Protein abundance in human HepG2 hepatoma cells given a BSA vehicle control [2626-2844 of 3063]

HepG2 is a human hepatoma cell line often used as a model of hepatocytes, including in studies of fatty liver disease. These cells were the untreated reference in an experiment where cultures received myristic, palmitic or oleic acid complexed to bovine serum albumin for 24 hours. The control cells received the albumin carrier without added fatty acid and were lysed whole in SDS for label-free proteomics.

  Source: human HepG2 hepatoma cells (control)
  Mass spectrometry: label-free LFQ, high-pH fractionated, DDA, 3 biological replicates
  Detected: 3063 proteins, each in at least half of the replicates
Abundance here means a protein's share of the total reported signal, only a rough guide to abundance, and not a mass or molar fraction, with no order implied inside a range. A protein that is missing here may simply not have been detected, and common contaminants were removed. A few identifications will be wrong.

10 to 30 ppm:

| gene name | accession | description |
| --- | --- | --- |
| AAAS | Q9NRG9 | Aladin |
| AAMDC | Q9H7C9 | Mth938 domain-containing protein |
| AGTRAP | Q6RW13 | Type-1 angiotensin II receptor-associated protein |
| AJUBA | Q96IF1 | LIM domain-containing protein ajuba |
| AKAP13 | Q12802 | A-kinase anchor protein 13 |
| ALAD | P13716 | Delta-aminolevulinic acid dehydratase |
| ALKBH5 | Q6P6C2 | RNA demethylase ALKBH5 |
| ANAPC7 | Q9UJX3 | Anaphase-promoting complex subunit 7 |
| ARIH1 | Q9Y4X5 | E3 ubiquitin-protein ligase ARIH1 |
| ASDURF | L0R819 | ASNSD1 upstream open reading frame protein |
| ATRN | O75882 | Attractin |
| BCAT1 | P54687 | Branched-chain-amino-acid aminotransferase, cytosolic |
| BCKDK | O14874 | Branched-chain alpha-ketoacid dehydrogenase kinase |
| BCS1L | Q9Y276 | Mitochondrial chaperone BCS1 |
| BDH2 | Q9BUT1 | Dehydrogenase/reductase SDR family member 6 |
| BRCC3 | P46736 | Lys-63-specific deubiquitinase BRCC36 |
| C2orf72 | A6NCS6 | Uncharacterized protein C2orf72 |
| CAPN7 | Q9Y6W3 | Calpain-7 |
| CARMIL1 | Q5VZK9 | F-actin-uncapping protein LRRC16A |
| CCDC134 | Q9H6E4 | Coiled-coil domain-containing protein 134 |
| CCDC85C | A6NKD9 | Coiled-coil domain-containing protein 85C |
| CCDC88A | Q3V6T2 | Girdin |
| CCNK | O75909 | Cyclin-K |
| CCS | O14618 | Copper chaperone for superoxide dismutase |
| CDC25C | P30307 | M-phase inducer phosphatase 3 |
| CEP131 | Q9UPN4 | Centrosomal protein of 131 kDa |
| CERT1 | Q9Y5P4 | Ceramide transfer protein |
| CGREF1 | Q99674 | Cell growth regulator with EF hand domain protein 1 |
| CHCHD6 | Q9BRQ6 | MICOS complex subunit MIC25 |
| CHD8 | Q9HCK8 | Chromodomain-helicase-DNA-binding protein 8 |
| CHEK1 | O14757 | Serine/threonine-protein kinase Chk1 |
| CHORDC1 | Q9UHD1 | Cysteine and histidine-rich domain-containing protein 1 |
| CLASP2 | O75122 | CLIP-associating protein 2 |
| CMIP | Q8IY22 | C-Maf-inducing protein |
| CREBBP | Q92793 | CREB-binding protein |
| CRK | P46108 | Adapter molecule crk |
| CUL2 | Q13617 | Cullin-2 |
| CUSTOS | Q96C57 | Protein CUSTOS |
| CWF19L1 | Q69YN2 | CWF19-like protein 1 |
| DAB2IP | Q5VWQ8 | Disabled homolog 2-interacting protein |
| DCAF1 | Q9Y4B6 | DDB1- and CUL4-associated factor 1 |
| DDX20 | Q9UHI6 | Probable ATP-dependent RNA helicase DDX20 |
| DDX55 | Q8NHQ9 | ATP-dependent RNA helicase DDX55 |
| DEF6 | Q9H4E7 | Differentially expressed in FDCP 6 homolog |
| DENND10/DENND10P1 | Q8TCE6 | DENN domain-containing protein 10 |
| DGLUCY | Q7Z3D6 | D-glutamate cyclase, mitochondrial |
| DHRS7 | Q9Y394 | Dehydrogenase/reductase SDR family member 7 |
| DIMT1 | Q9UNQ2 | Dimethyladenosine transferase |
| DMAP1 | Q9NPF5 | DNA methyltransferase 1-associated protein 1 |
| DNAJC21 | Q5F1R6 | DnaJ homolog subfamily C member 21 |
| DNMT3A | Q9Y6K1 | DNA (cytosine-5)-methyltransferase 3A |
| EDC3 | Q96F86 | Enhancer of mRNA-decapping protein 3 |
| ELP2 | Q6IA86 | Elongator complex protein 2 |
| EML3 | Q32P44 | Echinoderm microtubule-associated protein-like 3 |
| ENDOD1 | O94919 | Endonuclease domain-containing 1 protein |
| EP400 | Q96L91 | E1A-binding protein p400 |
| FNBP1L | Q5T0N5 | Formin-binding protein 1-like |
| FOCAD | Q5VW36 | Focadhesin |
| FOXK1 | P85037 | Forkhead box protein K1 |
| FRAS1 | Q86XX4 | Extracellular matrix organizing protein FRAS1 |
| FYCO1 | Q9BQS8 | FYVE and coiled-coil domain-containing protein 1 |
| GDI1 | P31150 | Rab GDP dissociation inhibitor alpha |
| GEMIN4 | P57678 | Gem-associated protein 4 |
| GFER | P55789 | FAD-linked sulfhydryl oxidase ALR |
| GLT8D1 | Q68CQ7 | Glycosyltransferase 8 domain-containing protein 1 |
| GTF2E1 | P29083 | General transcription factor IIE subunit 1 |
| GTF3C5 | Q9Y5Q8 | General transcription factor 3C polypeptide 5 |
| GTPBP1 | O00178 | GTP-binding protein 1 |
| HDAC6 | Q9UBN7 | Protein deacetylase HDAC6 |
| HDHD3 | Q9BSH5 | Haloacid dehalogenase-like hydrolase domain-containing protein 3 |
| HEATR5B | Q9P2D3 | HEAT repeat-containing protein 5B |
| HEATR6 | Q6AI08 | HEAT repeat-containing protein 6 |
| HECTD3 | Q5T447 | E3 ubiquitin-protein ligase HECTD3 |
| HIF1AN | Q9NWT6 | Hypoxia-inducible factor 1-alpha inhibitor |
| IL1RN | P18510 | Interleukin-1 receptor antagonist protein |
| IL6ST | P40189 | Interleukin-6 receptor subunit beta |
| INPP5D | Q92835 | Phosphatidylinositol 3,4,5-trisphosphate 5-phosphatase 1 |
| INTS7 | Q9NVH2 | Integrator complex subunit 7 |
| IPO11 | Q9UI26 | Importin-11 |
| IQSEC1 | Q6DN90 | IQ motif and SEC7 domain-containing protein 1 |
| ISOC2 | Q96AB3 | Isochorismatase domain-containing protein 2 |
| KIF22 | Q14807 | Kinesin-like protein KIF22 |
| KMT2A | Q03164 | Histone-lysine N-methyltransferase 2A |
| KNSTRN | Q9Y448 | Small kinetochore-associated protein |
| KSR1 | Q8IVT5 | Kinase suppressor of Ras 1 |
| LRRC41 | Q15345 | Leucine-rich repeat-containing protein 41 |
| MACROD1 | Q9BQ69 | ADP-ribose glycohydrolase MACROD1 |
| MAP2K3 | P46734 | Dual specificity mitogen-activated protein kinase kinase 3 |
| MCRIP2 | Q9BUT9 | MAPK regulated corepressor interacting protein 2 |
| METTL3 | Q86U44 | N(6)-adenosine-methyltransferase catalytic subunit METTL3 |
| MISP | Q8IVT2 | Mitotic interactor and substrate of PLK1 |
| MRPS16 | Q9Y3D3 | Small ribosomal subunit protein bS16m |
| MRTFB | Q9ULH7 | Myocardin-related transcription factor B |
| MTPN | P58546 | Myotrophin |
| MTUS1 | Q9ULD2 | Microtubule-associated tumor suppressor 1 |
| NADSYN1 | Q6IA69 | Glutamine-dependent NAD(+) synthetase |
| NCK1 | P16333 | SH2/SH3 adapter protein NCK1 |
| NDUFS6 | O75380 | NADH dehydrogenase [ubiquinone] iron-sulfur protein 6, mitochondrial |
| NECTIN2 | Q92692 | Nectin-2 |
| NKAP/NKAPL | Q8N5F7 | NF-kappa-B-activating protein |
| NOA1 | Q8NC60 | Nitric oxide-associated protein 1 |
| NOL10 | Q9BSC4 | Nucleolar protein 10 |
| NOM1 | Q5C9Z4 | Nucleolar MIF4G domain-containing protein 1 |
| NT5DC3 | Q86UY8 | 5'-nucleotidase domain-containing protein 3 |
| NUBP1 | P53384 | Cytosolic Fe-S cluster assembly factor NUBP1 |
| NUDCD3 | Q8IVD9 | NudC domain-containing protein 3 |
| NUP155 | O75694 | Nuclear pore complex protein Nup155 |
| OCLN | Q16625 | Occludin |
| OGA | O60502 | Protein O-GlcNAcase |
| OGT | O15294 | UDP-N-acetylglucosamine--peptide N-acetylglucosaminyltransferase 110 kDa subunit |
| ORC4 | O43929 | Origin recognition complex subunit 4 |
| PAK1IP1 | Q9NWT1 | p21-activated protein kinase-interacting protein 1 |
| PARD3 | Q8TEW0 | Partitioning defective 3 homolog |
| PARVA | Q9NVD7 | Alpha-parvin |
| PDSS2 | Q86YH6 | All trans-polyprenyl-diphosphate synthase PDSS2 |
| PFKP | Q01813 | ATP-dependent 6-phosphofructokinase, platelet type |
| PHAX | Q9H814 | Phosphorylated adapter RNA export protein |
| PHC2 | Q8IXK0 | Polyhomeotic-like protein 2 |
| PLA2G15 | Q8NCC3 | Lysosomal phospholipase A and acyltransferase |
| PLCB1 | Q9NQ66 | 1-phosphatidylinositol 4,5-bisphosphate phosphodiesterase beta-1 |
| PLD3 | Q8IV08 | 5'-3' exonuclease PLD3 |
| POLR1D | P0DPB6 | DNA-directed RNA polymerases I and III subunit RPAC2 |
| POLR1E | Q9GZS1 | DNA-directed RNA polymerase I subunit RPA49 |
| POU2F1/POU2F3 | P14859 | POU domain, class 2, transcription factor 1 |
| PPFIA1 | Q13136 | Liprin-alpha-1 |
| PPIL3 | Q9H2H8 | Peptidyl-prolyl cis-trans isomerase-like 3 |
| PPM1B | O75688 | Protein phosphatase 1B |
| PPP1R13L | Q8WUF5 | RelA-associated inhibitor |
| PPP1R14B | Q96C90 | Protein phosphatase 1 regulatory subunit 14B |
| PPP3R1 | P63098 | Calcineurin subunit B type 1 |
| PPP4C | P60510 | Serine/threonine-protein phosphatase 4 catalytic subunit |
| PRORP | O15091 | Mitochondrial ribonuclease P catalytic subunit |
| PTPN6 | P29350 | Tyrosine-protein phosphatase non-receptor type 6 |
| PUM2 | Q8TB72 | Pumilio homolog 2 |
| PURA | Q00577 | Transcriptional activator protein Pur-alpha |
| PWP1 | Q13610 | Periodic tryptophan protein 1 homolog |
| Q6ZSR9 | Q6ZSR9 | Uncharacterized protein FLJ45252 |
| RAB1B/RAB1C | Q9H0U4 | Ras-related protein Rab-1B |
| RANBP10 | Q6VN20 | Ran-binding protein 10 |
| RB1 | P06400 | Retinoblastoma-associated protein |
| RBBP6 | Q7Z6E9 | E3 ubiquitin-protein ligase RBBP6 |
| RBFOX2/RBFOX1 | O43251 | RNA binding protein fox-1 homolog 2 |
| RBKS | Q9H477 | Ribokinase |
| RELN | P78509 | Reelin |
| RIOX2 | Q8IUF8 | Ribosomal oxygenase 2 |
| RNASEH2A | O75792 | Ribonuclease H2 subunit A |
| RPL37A/RPL37AP8 | P61513 | Large ribosomal subunit protein eL43 |
| RPL38 | P63173 | Large ribosomal subunit protein eL38 |
| RPP30 | P78346 | Ribonuclease P protein subunit p30 |
| SAMM50 | Q9Y512 | Sorting and assembly machinery component 50 homolog |
| SCAF8 | Q9UPN6 | SR-related and CTD-associated factor 8 |
| SERPINA5 | P05154 | Plasma serine protease inhibitor |
| SESTD1 | Q86VW0 | SEC14 domain and spectrin repeat-containing protein 1 |
| SH3KBP1 | Q96B97 | SH3 domain-containing kinase-binding protein 1 |
| SH3PXD2A | Q5TCZ1 | SH3 and PX domain-containing protein 2A |
| SLC12A4 | Q9UP95 | Solute carrier family 12 member 4 |
| SLC25A11 | Q02978 | Mitochondrial 2-oxoglutarate/malate carrier protein |
| SMARCAD1 | Q9H4L7 | SWI/SNF-related matrix-associated actin-dependent regulator of chromatin subfamily A containing DEAD/H box 1 |
| SNX9 | Q9Y5X1 | Sorting nexin-9 |
| SOS1 | Q07889 | Son of sevenless homolog 1 |
| SPATS2 | Q86XZ4 | Spermatogenesis-associated serine-rich protein 2 |
| SPECC1L | Q69YQ0 | Cytospin-A |
| SPG21 | Q9NZD8 | Maspardin |
| SPRY4 | Q9C004 | Protein sprouty homolog 4 |
| SPTLC1 | O15269 | Serine palmitoyltransferase 1 |
| SRXN1 | Q9BYN0 | Sulfiredoxin-1 |
| STAT2 | P52630 | Signal transducer and activator of transcription 2 |
| STAU2 | Q9NUL3 | Double-stranded RNA-binding protein Staufen homolog 2 |
| STRN4 | Q9NRL3 | Striatin-4 |
| STX10 | O60499 | Syntaxin-10 |
| STX8 | Q9UNK0 | Syntaxin-8 |
| STXBP3 | O00186 | Syntaxin-binding protein 3 |
| SUOX | P51687 | Sulfite oxidase, mitochondrial |
| SVIL | O95425 | Supervillin |
| SYNJ2BP | P57105 | Synaptojanin-2-binding protein |
| TACC1 | O75410 | Transforming acidic coiled-coil-containing protein 1 |
| TAF6 | P49848 | Transcription initiation factor TFIID subunit 6 |
| TBC1D23 | Q9NUY8 | TBC1 domain family member 23 |
| TBK1 | Q9UHD2 | Serine/threonine-protein kinase TBK1 |
| TDP2 | O95551 | Tyrosyl-DNA phosphodiesterase 2 |
| TENT4B | Q8NDF8 | Terminal nucleotidyltransferase 4B |
| TEX2 | Q8IWB9 | Testis-expressed protein 2 |
| THOC5 | Q13769 | THO complex subunit 5 |
| TIPRL | O75663 | TIP41-like protein |
| TLN2 | Q9Y4G6 | Talin-2 |
| TM9SF3 | Q9HD45 | Transmembrane 9 superfamily member 3 |
| TMEM230 | Q96A57 | Transmembrane protein 230 |
| TNIP1 | Q15025 | TNFAIP3-interacting protein 1 |
| TOE1 | Q96GM8 | Target of EGR1 protein 1 |
| TRIM26 | Q12899 | Tripartite motif-containing protein 26 |
| TRMT10A | Q8TBZ6 | tRNA methyltransferase 10 homolog A |
| TRMT61B | Q9BVS5 | tRNA (adenine(58)-N(1))-methyltransferase, mitochondrial |
| TRRAP | Q9Y4A5 | Transformation/transcription domain-associated protein |
| TSC2 | P49815 | Tuberin |
| TXNRD2 | Q9NNW7 | Thioredoxin reductase 2, mitochondrial |
| UBR5 | O95071 | E3 ubiquitin-protein ligase UBR5 |
| UBXN6 | Q9BZV1 | UBX domain-containing protein 6 |
| URB2 | Q14146 | Unhealthy ribosome biogenesis protein 2 homolog |
| USP15 | Q9Y4E8 | Ubiquitin carboxyl-terminal hydrolase 15 |
| USP19 | O94966 | Ubiquitin carboxyl-terminal hydrolase 19 |
| USP47 | Q96K76 | Ubiquitin carboxyl-terminal hydrolase 47 |
| VAV2 | P52735 | Guanine nucleotide exchange factor VAV2 |
| VPS13C | Q709C8 | Intermembrane lipid transfer protein VPS13C |
| VPS33B | Q9H267 | Vacuolar protein sorting-associated protein 33B |
| VPS45 | Q9NRW7 | Vacuolar protein sorting-associated protein 45 |
| WAPL | Q7Z5K2 | Wings apart-like protein homolog |
| WARS2 | Q9UGM6 | Tryptophan--tRNA ligase, mitochondrial |
| WASF2 | Q9Y6W5 | Actin-binding protein WASF2 |
| WASHC4 | Q2M389 | WASH complex subunit 4 |
| WDHD1 | O75717 | WD repeat and HMG-box DNA-binding protein 1 |
| WDR11 | Q9BZH6 | WD repeat-containing protein 11 |
| WDR81 | Q562E7 | WD repeat-containing protein 81 |
| WNK1 | Q9H4A3 | Serine/threonine-protein kinase WNK1 |
| XRCC4 | Q13426 | DNA repair protein XRCC4 |
| XYLB | O75191 | Xylulose kinase |
| ZC3H13 | Q5T200 | Zinc finger CCCH domain-containing protein 13 |
| ZNF24 | P17028 | Zinc finger protein 24 |
| ZNF598 | Q86UK7 | E3 ubiquitin-protein ligase ZNF598 |
| ZYX | Q15942 | Zyxin |